## Bordetella pertussis Glycine dehydrogenase (decarboxylating) (gcvP) [Q7W0E3]

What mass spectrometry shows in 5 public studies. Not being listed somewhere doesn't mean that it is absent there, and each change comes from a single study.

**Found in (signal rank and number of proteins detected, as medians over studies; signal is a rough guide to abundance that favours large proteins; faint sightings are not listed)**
* cultured cells [#350 of 1500 (3 studies, 29 to 1200)]

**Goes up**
* hfq deletion vs wild type, both in iron-depleted medium, in Bordetella pertussis Tohama I cultured in Steiner-Scholte medium: 3.6× (n=4)
* 18 h 45 min vs 12 h of batch culture, in Bordetella pertussis Tohama I cells from batch bioreactor cultures in chemically defined Stainer-Scholte-derived medium: 1.7× (n=3)

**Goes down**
* hfq deletion vs wild type, both in iron-replete medium, in Bordetella pertussis Tohama I cultured in Steiner-Scholte medium: quantified only in WT iron-replete (n=4)
* 26 h vs 22 h of batch culture, in Bordetella pertussis Tohama I cells from batch bioreactor cultures in chemically defined Stainer-Scholte-derived medium: 1.6× (n=3)